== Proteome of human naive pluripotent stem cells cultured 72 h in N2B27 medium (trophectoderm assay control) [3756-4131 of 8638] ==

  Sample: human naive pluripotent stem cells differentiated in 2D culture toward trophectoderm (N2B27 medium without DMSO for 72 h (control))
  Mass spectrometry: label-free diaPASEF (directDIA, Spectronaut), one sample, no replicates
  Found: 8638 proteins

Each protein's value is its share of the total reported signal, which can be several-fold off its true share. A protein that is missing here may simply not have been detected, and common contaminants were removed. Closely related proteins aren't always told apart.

Receptor-type tyrosine-protein phosphatase F (PTPRF) [P10586]: 27 ppm; Inositol-tetrakisphosphate 1-kinase (ITPK1) [Q13572]: 27 ppm; Sepiapterin reductase (SPR) [P35270]: 27 ppm; Retinoic acid receptor RXR-beta (RXRB) [P28702]: 27 ppm; Peripheral plasma membrane protein CASK (CASK) [O14936]: 27 ppm; Zinc finger HIT domain-containing protein 2 (ZNHIT2) [Q9UHR6]: 27 ppm; Vacuolar protein sorting-associated protein 72 homolog (VPS72) [Q15906]: 27 ppm; F-box/LRR-repeat protein 12 (FBXL12) [Q9NXK8]: 27 ppm; Carboxypeptidase D (CPD) [O75976]: 27 ppm; Ribosomal biogenesis factor (RBIS) [Q8N0T1]: 27 ppm; Large ribosomal subunit protein mL49 (MRPL49) [Q13405]: 27 ppm; PDZ domain-containing protein 2 (PDZD2) [O15018]: 27 ppm; Ribosome production factor 1 (RPF1) [Q9H9Y2]: 27 ppm; Fatty acyl-CoA reductase 1 (FAR1) [Q8WVX9]: 27 ppm; E3 ubiquitin-protein ligase NEDD4-like (NEDD4L) [Q96PU5]: 27 ppm; Oxysterol-binding protein-related protein 11 (OSBPL11) [Q9BXB4]: 27 ppm; Large ribosomal subunit protein bL27m (MRPL27) [Q9P0M9]: 27 ppm; Serine/threonine-protein kinase A-Raf (ARAF) [P10398]: 27 ppm; Angiotensin-converting enzyme (ACE) [P12821]: 27 ppm; ATPase MORC2 (MORC2) [Q9Y6X9]: 27 ppm.
Ubiquinol-cytochrome c reductase complex assembly factor 1 (UQCC1) [Q9NVA1]: 27 ppm; Segment polarity protein dishevelled homolog DVL-3 (DVL3) [Q92997]: 27 ppm; Ras-related GTP-binding protein C (RRAGC) [Q9HB90]: 27 ppm; Calcium/calmodulin-dependent protein kinase type II subunit gamma (CAMK2G) [Q13555]: 27 ppm; E3 ubiquitin-protein ligase KCMF1 (KCMF1) [Q9P0J7]: 27 ppm; Fibroblast growth factor receptor 2 (FGFR2) [P21802]: 27 ppm; Phosphatidylinositide phosphatase SAC2 (INPP5F) [Q9Y2H2]: 27 ppm; GPI-anchor transamidase (PIGK) [Q92643]: 27 ppm; Peptidyl-prolyl cis-trans isomerase C (PPIC) [P45877]: 27 ppm; Nonsense-mediated mRNA decay factor SMG8 (SMG8) [Q8ND04]: 27 ppm; Interferon regulatory factor 2-binding protein 1 (IRF2BP1) [Q8IU81]: 27 ppm; Zinc finger protein RFP (TRIM27) [P14373]: 27 ppm; Legumain (LGMN) [Q99538]: 27 ppm; Zinc finger protein 787 (ZNF787) [Q6DD87]: 27 ppm; Interleukin-1 receptor-associated kinase 4 (IRAK4) [Q9NWZ3]: 27 ppm; Calpain small subunit 1 (CAPNS1) [P04632]: 27 ppm; Tetratricopeptide repeat protein 1 (TTC1) [Q99614]: 27 ppm; Rho GTPase-activating protein 5 (ARHGAP5) [Q13017]: 27 ppm; DnaJ homolog subfamily C member 15 (DNAJC15) [Q9Y5T4]: 27 ppm; RNA-binding protein 47 (RBM47) [A0AV96]: 27 ppm.
Mitochondrial import receptor subunit TOM7 homolog (TOMM7) [Q9P0U1]: 27 ppm; Polycomb protein EED (EED) [O75530]: 27 ppm; Cyclin-dependent kinase 12 (CDK12) [Q9NYV4]: 27 ppm; Helicase-like transcription factor (HLTF) [Q14527]: 27 ppm; 5-taurinomethyluridine-[tRNA] synthase subunit MTO1, mitochondrial (MTO1) [Q9Y2Z2]: 27 ppm; Zinc finger protein 277 (ZNF277) [Q9NRM2]: 27 ppm; Cohesin subunit SA-1 (STAG1) [Q8WVM7]: 27 ppm; Nucleic acid dioxygenase ALKBH1 (ALKBH1) [Q13686]: 27 ppm; Tyrosine-protein phosphatase non-receptor type 14 (PTPN14) [Q15678]: 27 ppm; Transcription initiation factor TFIID subunit 4 (TAF4) [O00268]: 27 ppm; Mastermind-like protein 1 (MAML1) [Q92585]: 27 ppm; Histone H1t (H1-6) [P22492]: 27 ppm; Fumarylacetoacetase (FAH) [P16930]: 27 ppm; Intraflagellar transport protein 27 homolog (IFT27) [Q9BW83]: 27 ppm; WW domain-binding protein 4 (WBP4) [O75554]: 27 ppm; NCK-interacting protein with SH3 domain (NCKIPSD) [Q9NZQ3]: 27 ppm; Aldehyde dehydrogenase X, mitochondrial (ALDH1B1) [P30837]: 27 ppm; Smoothelin (SMTN) [P53814]: 27 ppm; PDZ and LIM domain protein 7 (PDLIM7) [Q9NR12]: 27 ppm; Chromatin accessibility complex protein 1 (CHRAC1) [Q9NRG0]: 27 ppm.
FAS-associated death domain protein (FADD) [Q13158]: 27 ppm; Rootletin (CROCC) [Q5TZA2]: 27 ppm; Katanin p60 ATPase-containing subunit A1 (KATNA1) [O75449]: 27 ppm; Trafficking protein particle complex subunit 6B (TRAPPC6B) [Q86SZ2]: 27 ppm; Superkiller complex protein 2 (SKIC2) [Q15477]: 27 ppm; Titin (TTN) [Q8WZ42]: 27 ppm; Folate receptor alpha (FOLR1) [P15328]: 27 ppm; ATPase family gene 2 protein homolog B (AFG2B) [Q9BVQ7]: 27 ppm; GPN-loop GTPase 3 (GPN3) [Q9UHW5]: 27 ppm; Dolichyl-phosphate beta-glucosyltransferase (ALG5) [Q9Y673]: 27 ppm; Sequestosome-1 (SQSTM1) [Q13501]: 27 ppm; Ras-related protein Rab-25 (RAB25) [P57735]: 27 ppm; Selenoprotein N (SELENON) [Q9NZV5]: 27 ppm; Ubiquilin-4 (UBQLN4) [Q9NRR5]: 27 ppm; Centrosomal protein of 131 kDa (CEP131) [Q9UPN4]: 26 ppm; Mitochondrial pyruvate carrier 2 (MPC2) [O95563]: 26 ppm; 2-aminoethanethiol dioxygenase (ADO) [Q96SZ5]: 26 ppm; ADP-ribose pyrophosphatase, mitochondrial (NUDT9) [Q9BW91]: 26 ppm; Homeobox protein TGIF1 (TGIF1) [Q15583]: 26 ppm; Peroxisomal membrane protein PEX14 (PEX14) [O75381]: 26 ppm.
Tensin-3 (TNS3) [Q68CZ2]: 26 ppm; Poly(rC)-binding protein 3 (PCBP3) [P57721]: 26 ppm; Protein YIF1B (YIF1B) [Q5BJH7]: 26 ppm; Putative protein-lysine deacylase ABHD14B (ABHD14B) [Q96IU4]: 26 ppm; Beta-adducin (ADD2) [P35612]: 26 ppm; Splicing regulator SDE2 (SDE2) [Q6IQ49]: 26 ppm; CGG triplet repeat-binding protein 1 (CGGBP1) [Q9UFW8]: 26 ppm; Splicing factor 3B subunit 4 (SF3B4) [Q15427]: 26 ppm; E3 ubiquitin-protein ligase RNF25 (RNF25) [Q96BH1]: 26 ppm; Chronophin (PDXP) [Q96GD0]: 26 ppm; E3 ubiquitin-protein ligase Jade-2 (JADE2) [Q9NQC1]: 26 ppm; Spindle and kinetochore-associated protein 3 (SKA3) [Q8IX90]: 26 ppm; tRNA (uracil-5-)-methyltransferase homolog A (TRMT2A) [Q8IZ69]: 26 ppm; Mediator of RNA polymerase II transcription subunit 30 (MED30) [Q96HR3]: 26 ppm; Ribonuclease P protein subunit p40 (RPP40) [O75818]: 26 ppm; Poly(A) RNA polymerase, mitochondrial (MTPAP) [Q9NVV4]: 26 ppm; Myotubularin-related protein 9 (MTMR9) [Q96QG7]: 26 ppm; Semaphorin-4C (SEMA4C) [Q9C0C4]: 26 ppm; Oxysterol-binding protein-related protein 2 (OSBPL2) [Q9H1P3]: 26 ppm; Solute carrier family 12 member 4 (SLC12A4) [Q9UP95]: 26 ppm.
Cadherin-3 (CDH3) [P22223]: 26 ppm; Rab9 effector protein with kelch motifs (RABEPK) [Q7Z6M1]: 26 ppm; Exostosin-2 (EXT2) [Q93063]: 26 ppm; Autophagy-related protein 9A (ATG9A) [Q7Z3C6]: 26 ppm; ER membrane protein complex subunit 6 (EMC6) [Q9BV81]: 26 ppm; Thiosulfate sulfurtransferase (TST) [Q16762]: 26 ppm; Synaptojanin-2-binding protein (SYNJ2BP) [P57105]: 26 ppm; Ubiquitin-conjugating enzyme E2 Q2 (UBE2Q2) [Q8WVN8]: 26 ppm; Peptide deformylase, mitochondrial (PDF) [Q9HBH1]: 26 ppm; Cell cycle control protein 50A (TMEM30A) [Q9NV96]: 26 ppm; Soluble lamin-associated protein of 75 kDa (FAM169A) [Q9Y6X4]: 26 ppm; BPTF-associated chromatin complex component 1 (BACC1) [Q8IXM2]: 26 ppm; Very long chain fatty acid elongase 1 (ELOVL1) [Q9BW60]: 26 ppm; CAP-Gly domain-containing linker protein 2 (CLIP2) [Q9UDT6]: 26 ppm; Nucleolar protein 8 (NOL8) [Q76FK4]: 26 ppm; Low density lipoprotein receptor adapter protein 1 (LDLRAP1) [Q5SW96]: 26 ppm; Structural maintenance of chromosomes protein 5 (SMC5) [Q8IY18]: 26 ppm; Regulator of nonsense transcripts 3B (UPF3B) [Q9BZI7]: 26 ppm; Calcium-binding protein 39-like (CAB39L) [Q9H9S4]: 26 ppm; Ubiquitin carboxyl-terminal hydrolase 36 (USP36) [Q9P275]: 26 ppm.
Coiled-coil domain-containing protein 25 (CCDC25) [Q86WR0]: 26 ppm; Glutamine and serine-rich protein 1 (QSER1) [Q2KHR3]: 26 ppm; Alpha-(1,6)-fucosyltransferase (FUT8) [Q9BYC5]: 26 ppm; Protein timeless homolog (TIMELESS) [Q9UNS1]: 26 ppm; Pumilio homolog 2 (PUM2) [Q8TB72]: 26 ppm; Immunity-related GTPase family Q protein (IRGQ) [Q8WZA9]: 26 ppm; FAD-dependent oxidoreductase domain-containing protein 1 (FOXRED1) [Q96CU9]: 26 ppm; Transcription factor Sp1 (SP1) [P08047]: 26 ppm; Ribonuclease H2 subunit B (RNASEH2B) [Q5TBB1]: 26 ppm; ATP-dependent DNA helicase Q4 (RECQL4) [O94761]: 26 ppm; General transcription and DNA repair factor IIH helicase/translocase subunit XPB (ERCC3) [P19447]: 26 ppm; DNA-directed RNA polymerases I, II, and III subunit RPABC5 (POLR2L) [P62875]: 26 ppm; Integrator complex subunit 10 (INTS10) [Q9NVR2]: 26 ppm; Malignant T-cell-amplified sequence 2 (MCTS2) [A0A3B3IRV3]: 26 ppm; Trans-Golgi network integral membrane protein 2 (TGOLN2) [O43493]: 26 ppm; Golgi SNAP receptor complex member 2 (GOSR2) [O14653]: 26 ppm; Prostaglandin E synthase (PTGES) [O14684]: 26 ppm; Transcription initiation factor TFIID subunit 7 (TAF7) [Q15545]: 26 ppm; Xaa-Pro dipeptidase (PEPD) [P12955]: 26 ppm; Trafficking protein particle complex subunit 13 (TRAPPC13) [A5PLN9]: 26 ppm.
TOX high mobility group box family member 4 (TOX4) [O94842]: 26 ppm; Lipid droplet-associated hydrolase (LDAH) [Q9H6V9]: 26 ppm; Alanine aminotransferase 2 (GPT2) [Q8TD30]: 26 ppm; Phosphatidylinositol 4-phosphate 3-kinase C2 domain-containing subunit beta (PIK3C2B) [O00750]: 26 ppm; Torsin-1A (TOR1A) [O14656]: 26 ppm; Leucine-rich repeat-containing protein 1 (LRRC1) [Q9BTT6]: 26 ppm; Aspartyl/asparaginyl beta-hydroxylase (ASPH) [Q12797]: 26 ppm; Tuberin (TSC2) [P49815]: 26 ppm; Exocyst complex component 8 (EXOC8) [Q8IYI6]: 26 ppm; Death domain-associated protein 6 (DAXX) [Q9UER7]: 26 ppm; AMP deaminase 2 (AMPD2) [Q01433]: 26 ppm; Pre-B-cell leukemia transcription factor-interacting protein 1 (PBXIP1) [Q96AQ6]: 26 ppm; Syntaxin-18 (STX18) [Q9P2W9]: 26 ppm; SAGA-associated factor 29 (SGF29) [Q96ES7]: 26 ppm; N(6)-adenosine-methyltransferase non-catalytic subunit METTL14 (METTL14) [Q9HCE5]: 26 ppm; Rho guanine nucleotide exchange factor 11 (ARHGEF11) [O15085]: 25 ppm; Pre-mRNA-splicing factor SYF2 (SYF2) [O95926]: 25 ppm; Endoplasmic reticulum-Golgi intermediate compartment protein 3 (ERGIC3) [Q9Y282]: 25 ppm; Centrosomal protein 43 (CEP43) [O95684]: 25 ppm; BAG family molecular chaperone regulator 5 (BAG5) [Q9UL15]: 25 ppm.
Germinal-center associated nuclear protein (MCM3AP) [O60318]: 25 ppm; TATA box-binding protein-associated factor RNA polymerase I subunit C (TAF1C) [Q15572]: 25 ppm; Golgin subfamily A member 3 (GOLGA3) [Q08378]: 25 ppm; Cytoplasmic protein NCK2 (NCK2) [O43639]: 25 ppm; Phosphatidylinositol 5-phosphate 4-kinase type-2 alpha (PIP4K2A) [P48426]: 25 ppm; Midnolin (MIDN) [Q504T8]: 25 ppm; B-cell CLL/lymphoma 9-like protein (BCL9L) [Q86UU0]: 25 ppm; N-acetylgalactosamine kinase (GALK2) [Q01415]: 25 ppm; Cytochrome c oxidase assembly protein COX18, mitochondrial (COX18) [Q8N8Q8]: 25 ppm; Fibulin-1 (FBLN1) [P23142]: 25 ppm; RNA-binding motif protein, X-linked 2 (RBMX2) [Q9Y388]: 25 ppm; Dual specificity mitogen-activated protein kinase kinase 7 (MAP2K7) [O14733]: 25 ppm; E3 ubiquitin-protein ligase synoviolin (SYVN1) [Q86TM6]: 25 ppm; Zinc finger protein 593 (ZNF593) [O00488]: 25 ppm; Msx2-interacting protein (SPEN) [Q96T58]: 25 ppm; Serine/threonine-protein phosphatase 4 regulatory subunit 1 (PPP4R1) [Q8TF05]: 25 ppm; GDP-fucose protein O-fucosyltransferase 2 (POFUT2) [Q9Y2G5]: 25 ppm; UDP-N-acetylglucosamine--dolichyl-phosphate N-acetylglucosaminephosphotransferase (DPAGT1) [Q9H3H5]: 25 ppm; Pleckstrin homology-like domain family A member 3 (PHLDA3) [Q9Y5J5]: 25 ppm; Glutathione S-transferase kappa 1 (GSTK1) [Q9Y2Q3]: 25 ppm.
Thiosulfate:glutathione sulfurtransferase (TSTD1) [Q8NFU3]: 25 ppm; Mitochondrial potassium channel ATP-binding subunit (ABCB8) [Q9NUT2]: 25 ppm; Mitogen-activated protein kinase kinase kinase kinase 1 (MAP4K1) [Q92918]: 25 ppm; 2-hydroxyacyl-CoA lyase 1 (HACL1) [Q9UJ83]: 25 ppm; Conserved oligomeric Golgi complex subunit 4 (COG4) [Q9H9E3]: 25 ppm; Deubiquitinating protein VCPIP1 (VCPIP1) [Q96JH7]: 25 ppm; Vacuolar protein sorting-associated protein 28 homolog (VPS28) [Q9UK41]: 25 ppm; Cytohesin-2 (CYTH2) [Q99418]: 25 ppm; Splicing factor ESS-2 homolog (ESS2) [Q96DF8]: 25 ppm; Phosphatidylinositol 3-kinase regulatory subunit beta (PIK3R2) [O00459]: 25 ppm; Dual specificity mitogen-activated protein kinase kinase 3 (MAP2K3) [P46734]: 25 ppm; Tyrosyl-DNA phosphodiesterase 2 (TDP2) [O95551]: 25 ppm; Acyl-coenzyme A thioesterase 9, mitochondrial (ACOT9) [Q9Y305]: 25 ppm; NADH dehydrogenase [ubiquinone] 1 alpha subcomplex assembly factor 4 (NDUFAF4) [Q9P032]: 25 ppm; Exocyst complex component 7 (EXOC7) [Q9UPT5]: 25 ppm; F-box/WD repeat-containing protein 9 (FBXW9) [Q5XUX1]: 25 ppm; Dehydrogenase/reductase SDR family member 7 (DHRS7) [Q9Y394]: 25 ppm; Glycoprotein-N-acetylgalactosamine 3-beta-galactosyltransferase 1 (C1GALT1) [Q9NS00]: 25 ppm; Sorting nexin-15 (SNX15) [Q9NRS6]: 25 ppm; Centromere-associated protein E (CENPE) [Q02224]: 25 ppm.
FAD-linked sulfhydryl oxidase ALR (GFER) [P55789]: 25 ppm; Methylthioribulose-1-phosphate dehydratase (APIP) [Q96GX9]: 25 ppm; Transmembrane protein 263 (TMEM263) [Q8WUH6]: 25 ppm; Vacuolar fusion protein MON1 homolog B (MON1B) [Q7L1V2]: 25 ppm; Calcium uniporter protein, mitochondrial (MCU) [Q8NE86]: 25 ppm; Chitinase domain-containing protein 1 (CHID1) [Q9BWS9]: 25 ppm; Phosphatidylinositol-3,5-bisphosphate 3-phosphatase MTMR6 (MTMR6) [Q9Y217]: 25 ppm; Sal-like protein 3 (SALL3) [Q9BXA9]: 25 ppm; Zinc finger HIT domain-containing protein 3 (ZNHIT3) [Q15649]: 25 ppm; Archaemetzincin-2 (AMZ2) [Q86W34]: 25 ppm; Na(+)/H(+) exchange regulatory cofactor NHE-RF2 (NHERF2) [Q15599]: 25 ppm; Lysine-specific demethylase 3A (KDM3A) [Q9Y4C1]: 25 ppm; RalA-binding protein 1 (RALBP1) [Q15311]: 25 ppm; RAC-beta serine/threonine-protein kinase (AKT2) [P31751]: 25 ppm; Zinc finger protein 281 (ZNF281) [Q9Y2X9]: 25 ppm; SPARC (SPARC) [P09486]: 25 ppm; Protein Abitram (ABITRAM) [Q9NX38]: 25 ppm; E3 ubiquitin-protein ligase RAD18 (RAD18) [Q9NS91]: 25 ppm; Histone-lysine N-methyltransferase EZH2 (EZH2) [Q15910]: 25 ppm; Protein SCAF11 (SCAF11) [Q99590]: 25 ppm.
Dual specificity protein phosphatase 23 (DUSP23) [Q9BVJ7]: 25 ppm; Protein unc-119 homolog A (UNC119) [Q13432]: 25 ppm; GPI-anchor transamidase component GPAA1 (GPAA1) [O43292]: 25 ppm; SWI/SNF complex subunit SMARCC2 (SMARCC2) [Q8TAQ2]: 25 ppm; Unconventional prefoldin RPB5 interactor 1 (URI1) [O94763]: 25 ppm; Trichohyalin (TCHH) [Q07283]: 25 ppm; Uncharacterized protein C6orf132 (C6orf132) [Q5T0Z8]: 25 ppm; Beta-centractin (ACTR1B) [P42025]: 25 ppm; GTPase Era, mitochondrial (ERAL1) [O75616]: 25 ppm; Nucleotide exchange factor SIL1 (SIL1) [Q9H173]: 25 ppm; FK506-binding protein 15 (FKBP15) [Q5T1M5]: 25 ppm; Cathepsin Z (CTSZ) [Q9UBR2]: 25 ppm; Glycosaminoglycan xylosylkinase (FAM20B) [O75063]: 25 ppm; SWI/SNF-related matrix-associated actin-dependent regulator of chromatin subfamily A member 1 (SMARCA1) [P28370]: 25 ppm; Histidine--tRNA ligase, mitochondrial (HARS2) [P49590]: 25 ppm; DnaJ homolog subfamily C member 10 (DNAJC10) [Q8IXB1]: 25 ppm; Guanine nucleotide-binding protein subunit beta-like protein 1 (GNB1L) [Q9BYB4]: 25 ppm; Zinc finger C3H1 domain-containing protein (ZFC3H1) [O60293]: 25 ppm; Protein MON2 homolog (MON2) [Q7Z3U7]: 25 ppm; SLIT-ROBO Rho GTPase-activating protein 2 (SRGAP2) [O75044]: 25 ppm.
Coiled-coil domain-containing protein 167 (CCDC167) [Q9P0B6]: 25 ppm; Phosphoinositide 3-kinase adapter protein 1 (PIK3AP1) [Q6ZUJ8]: 25 ppm; Transcription factor SOX-21 (SOX21) [Q9Y651]: 25 ppm; Bridge-like lipid transfer protein family member 3A (BLTP3A) [Q6BDS2]: 25 ppm; Sideroflexin-1 (SFXN1) [Q9H9B4]: 25 ppm; Endoribonuclease Dicer (DICER1) [Q9UPY3]: 24 ppm; Conserved oligomeric Golgi complex subunit 2 (COG2) [Q14746]: 24 ppm; Sperm-associated antigen 5 (SPAG5) [Q96R06]: 24 ppm; Protein tyrosine phosphatase type IVA 2 (PTP4A2) [Q12974]: 24 ppm; DNA polymerase epsilon subunit 2 (POLE2) [P56282]: 24 ppm; M-phase phosphoprotein 6 (MPHOSPH6) [Q99547]: 24 ppm; Signal transducer and activator of transcription 5A (STAT5A) [P42229]: 24 ppm; Myristoylated alanine-rich C-kinase substrate (MARCKS) [P29966]: 24 ppm; Mevalonate kinase (MVK) [Q03426]: 24 ppm; WD repeat domain phosphoinositide-interacting protein 2 (WIPI2) [Q9Y4P8]: 24 ppm; Deoxyribonuclease TATDN1 (TATDN1) [Q6P1N9]: 24 ppm; RING-type E3 ubiquitin-protein ligase PPIL2 (PPIL2) [Q13356]: 24 ppm; Electrogenic aspartate/glutamate antiporter SLC25A12, mitochondrial (SLC25A12) [O75746]: 24 ppm; Histone RNA hairpin-binding protein (SLBP) [Q14493]: 24 ppm; Zinc finger matrin-type protein 2 (ZMAT2) [Q96NC0]: 24 ppm.
Patatin-like phospholipase domain-containing protein 6 (PNPLA6) [Q8IY17]: 24 ppm; Acidic fibroblast growth factor intracellular-binding protein (FIBP) [O43427]: 24 ppm; Polyhomeotic-like protein 1 (PHC1) [P78364]: 24 ppm; Disks large homolog 3 (DLG3) [Q92796]: 24 ppm; Kelch-like ECH-associated protein 1 (KEAP1) [Q14145]: 24 ppm; mRNA (2'-O-methyladenosine-N(6)-)-methyltransferase (PCIF1) [Q9H4Z3]: 24 ppm; IQ motif and SEC7 domain-containing protein 1 (IQSEC1) [Q6DN90]: 24 ppm; Vascular endothelial zinc finger 1 (VEZF1) [Q14119]: 24 ppm; DNA repair protein complementing XP-C cells (XPC) [Q01831]: 24 ppm; ATPase family AAA domain-containing protein 2B (ATAD2B) [Q9ULI0]: 24 ppm; Protein UXT (UXT) [Q9UBK9]: 24 ppm; Arfaptin-2 (ARFIP2) [P53365]: 24 ppm; Dystonin (DST) [Q03001]: 24 ppm; Serine/threonine-protein kinase MARK2 (MARK2) [Q7KZI7]: 24 ppm; 1,4-alpha-glucan-branching enzyme (GBE1) [Q04446]: 24 ppm; snRNA-activating protein complex subunit 4 (SNAPC4) [Q5SXM2]: 24 ppm; eIF-2-alpha kinase GCN2 (EIF2AK4) [Q9P2K8]: 24 ppm; Protein phosphatase EYA3 (EYA3) [Q99504]: 24 ppm; DNA-directed RNA polymerases I and III subunit RPAC2 (POLR1D) [P0DPB6]: 24 ppm; Ankyrin-2 (ANK2) [Q01484]: 24 ppm.
Coiled-coil domain-containing protein 134 (CCDC134) [Q9H6E4]: 24 ppm; Probable tRNA(His) guanylyltransferase (THG1L) [Q9NWX6]: 24 ppm; Mitochondrial amidoxime-reducing component 1 (MTARC1) [Q5VT66]: 24 ppm; Semaphorin-4B (SEMA4B) [Q9NPR2]: 24 ppm; Alpha-galactosidase A (GLA) [P06280]: 24 ppm; LYR motif-containing protein 4 (LYRM4) [Q9HD34]: 24 ppm; Phosphoglycerate kinase 2 (PGK2) [P07205]: 24 ppm; O-phosphoseryl-tRNA(Sec) selenium transferase (SEPSECS) [Q9HD40]: 24 ppm; ETS domain-containing transcription factor ERF (ERF) [P50548]: 24 ppm; WASH complex subunit 4 (WASHC4) [Q2M389]: 24 ppm; Splicing factor YJU2 (YJU2) [Q9BW85]: 24 ppm; Melanoma-associated antigen B2 (MAGEB2) [O15479]: 24 ppm; LLGL scribble cell polarity complex component 2 (LLGL2) [Q6P1M3]: 24 ppm; Leukocyte surface antigen CD47 (CD47) [Q08722]: 24 ppm; DNA replication complex GINS protein PSF2 (GINS2) [Q9Y248]: 24 ppm; Centrosomal protein of 55 kDa (CEP55) [Q53EZ4]: 24 ppm; Low-density lipoprotein receptor-related protein 2 (LRP2) [P98164]: 24 ppm; Protein-tyrosine sulfotransferase 2 (TPST2) [O60704]: 24 ppm; Ashwin (C2orf49) [Q9BVC5]: 24 ppm; Ubiquitin carboxyl-terminal hydrolase 47 (USP47) [Q96K76]: 24 ppm.
Nuclear envelope integral membrane protein 1 (NEMP1) [O14524]: 24 ppm; Sorting nexin-33 (SNX33) [Q8WV41]: 24 ppm; Small ribosomal subunit protein uS10m (MRPS10) [P82664]: 24 ppm; B-cell CLL/lymphoma 7 protein family member B (BCL7B) [Q9BQE9]: 24 ppm; DNA polymerase epsilon subunit 3 (POLE3) [Q9NRF9]: 24 ppm; Vacuolar protein sorting-associated protein 11 homolog (VPS11) [Q9H270]: 24 ppm; Proto-oncogene tyrosine-protein kinase Src (SRC) [P12931]: 24 ppm; U8 snoRNA-decapping enzyme (NUDT16) [Q96DE0]: 24 ppm; Protein sel-1 homolog 1 (SEL1L) [Q9UBV2]: 24 ppm; Transcriptional adapter 2-beta (TADA2B) [Q86TJ2]: 24 ppm; Mediator of RNA polymerase II transcription subunit 23 (MED23) [Q9ULK4]: 24 ppm; DNA repair endonuclease XPF (ERCC4) [Q92889]: 24 ppm; Engulfment and cell motility protein 1 (ELMO1) [Q92556]: 24 ppm; 5'-nucleotidase domain-containing protein 2 (NT5DC2) [Q9H857]: 24 ppm; Proline-rich protein PRCC (PRCC) [Q92733]: 24 ppm; DIS3-like exonuclease 2 (DIS3L2) [Q8IYB7]: 24 ppm; Phosphorylase b kinase gamma catalytic chain, liver/testis isoform (PHKG2) [P15735]: 24 ppm; Tyrosine-protein kinase JAK1 (JAK1) [P23458]: 24 ppm; Rho GTPase-activating protein 11A (ARHGAP11A) [Q6P4F7]: 24 ppm; S1 RNA-binding domain-containing protein 1 (SRBD1) [Q8N5C6]: 24 ppm.
Probable D-lactate dehydrogenase, mitochondrial (LDHD) [Q86WU2]: 24 ppm; E3 ubiquitin-protein ligase RNF138 (RNF138) [Q8WVD3]: 24 ppm; CDK5 regulatory subunit-associated protein 3 (CDK5RAP3) [Q96JB5]: 24 ppm; Mitochondrial import inner membrane translocase subunit Tim22 (TIMM22) [Q9Y584]: 24 ppm; 14-3-3 protein sigma (SFN) [P31947]: 24 ppm; Serine/threonine-protein kinase RIO3 (RIOK3) [O14730]: 24 ppm; Breast cancer anti-estrogen resistance protein 1 (BCAR1) [P56945]: 24 ppm; Sestrin-2 (SESN2) [P58004]: 24 ppm; ADP-ribosylation factor-like protein 6-interacting protein 6 (ARL6IP6) [Q8N6S5]: 24 ppm; Gamma-tubulin complex component 4 (TUBGCP4) [Q9UGJ1]: 24 ppm; Replication termination factor 2 (RTF2) [Q9BY42]: 24 ppm; Toll-interacting protein (TOLLIP) [Q9H0E2]: 24 ppm; Disks large homolog 1 (DLG1) [Q12959]: 24 ppm; Rap1 GTPase-GDP dissociation stimulator 1 (RAP1GDS1) [P52306]: 24 ppm; DNA dC->dU-editing enzyme APOBEC-3C (APOBEC3C) [Q9NRW3]: 24 ppm; Protein odr-4 homolog (ODR4) [Q5SWX8]: 24 ppm; TELO2-interacting protein 1 homolog (TTI1) [O43156]: 24 ppm; Epidermal growth factor receptor substrate 15-like 1 (EPS15L1) [Q9UBC2]: 24 ppm; Hyaluronan and proteoglycan link protein 1 (HAPLN1) [P10915]: 24 ppm; Glutathione peroxidase 7 (GPX7) [Q96SL4]: 24 ppm.
Kelch domain-containing protein 4 (KLHDC4) [Q8TBB5]: 24 ppm; cGMP-specific 3',5'-cyclic phosphodiesterase (PDE5A) [O76074]: 24 ppm; Target of rapamycin complex subunit LST8 (MLST8) [Q9BVC4]: 24 ppm; Phospholipid-transporting ATPase IG (ATP11C) [Q8NB49]: 24 ppm; Ras-related protein Rap-1A (RAP1A) [P62834]: 23 ppm; Poly(A) polymerase gamma (PAPOLG) [Q9BWT3]: 23 ppm; Clathrin light chain B (CLTB) [P09497]: 23 ppm; Peptidyl-prolyl cis-trans isomerase NIMA-interacting 1 (PIN1) [Q13526]: 23 ppm; Serine/threonine-protein phosphatase CPPED1 (CPPED1) [Q9BRF8]: 23 ppm; Serine incorporator 5 (SERINC5) [Q86VE9]: 23 ppm; Protein archease (ZBTB8OS) [Q8IWT0]: 23 ppm; Baculoviral IAP repeat-containing protein 2 (BIRC2) [Q13490]: 23 ppm; Leucine zipper protein 4 (LUZP4) [Q9P127]: 23 ppm; Cytochrome c oxidase subunit 7C, mitochondrial (COX7C) [P15954]: 23 ppm; Beta-adrenergic receptor kinase 1 (GRK2) [P25098]: 23 ppm; GrpE protein homolog 2, mitochondrial (GRPEL2) [Q8TAA5]: 23 ppm; Alpha/beta hydrolase domain-containing protein 17B (ABHD17B) [Q5VST6]: 23 ppm; Killer cell lectin-like receptor subfamily G member 2 (KLRG2) [A4D1S0]: 23 ppm; Rho GTPase-activating protein 12 (ARHGAP12) [Q8IWW6]: 23 ppm; Erbin (ERBIN) [Q96RT1]: 23 ppm.
COMM domain-containing protein 2 (COMMD2) [Q86X83]: 23 ppm; FMR1-interacting protein NUFIP1 (NUFIP1) [Q9UHK0]: 23 ppm; Claudin domain-containing protein 1 (CLDND1) [Q9NY35]: 23 ppm; Large ribosomal subunit protein bL28m (MRPL28) [Q13084]: 23 ppm; Transducin beta-like protein 2 (TBL2) [Q9Y4P3]: 23 ppm; Receptor-interacting serine/threonine-protein kinase 1 (RIPK1) [Q13546]: 23 ppm; SEC14 domain and spectrin repeat-containing protein 1 (SESTD1) [Q86VW0]: 23 ppm; RCC1-like G exchanging factor-like protein (RCC1L) [Q96I51]: 23 ppm; Tropomyosin beta chain (TPM2) [P07951]: 23 ppm; Cell division cycle-associated 7-like protein (CDCA7L) [Q96GN5]: 23 ppm; Integrator complex subunit 4 (INTS4) [Q96HW7]: 23 ppm; Carbohydrate sulfotransferase 14 (CHST14) [Q8NCH0]: 23 ppm; Mediator of RNA polymerase II transcription subunit 14 (MED14) [O60244]: 23 ppm; Spindle and kinetochore-associated protein 2 (SKA2) [Q8WVK7]: 23 ppm; Non-structural maintenance of chromosomes element 3 homolog (NSMCE3) [Q96MG7]: 23 ppm; Hematopoietic lineage cell-specific protein (HCLS1) [P14317]: 23 ppm.